Matairesinol

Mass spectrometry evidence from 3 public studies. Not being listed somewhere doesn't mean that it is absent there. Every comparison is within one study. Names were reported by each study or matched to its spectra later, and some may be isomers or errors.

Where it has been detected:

* fruit (Eriobotrya japonica) | 1 study
* cecum (Mus musculus) | 1 study
* urine (Rattus norvegicus) | 1 study